## Danio rerio EH domain-containing protein 1 (ehd1a)

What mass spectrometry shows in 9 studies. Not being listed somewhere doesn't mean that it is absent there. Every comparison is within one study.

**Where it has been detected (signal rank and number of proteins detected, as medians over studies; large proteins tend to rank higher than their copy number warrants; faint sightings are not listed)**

- gastrointestinal tract; #150 of 1700 (1 study)
- larval trunk; #1300 of 5700 (1 study)
- sperm; #1200 of 4700 (1 study)
- PAC2 cells; #1400 of 6400 (1 study)
- liver; #1300 of 5200 (1 study)
- eye; #1100 of 2700 (1 study)
- atrium; #1800 of 5300 (1 study)
- endothelial cells; #1200 of 2000 (1 study)
- ventricle; #2100 of 5000 (1 study)

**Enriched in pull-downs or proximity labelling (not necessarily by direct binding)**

- AHA-labeled (4 mM, 48 h) vs unlabeled control, in BONCAT (DBCO-agarose click) pull-downs from whole zebrafish larvae: 6.9x (n=3)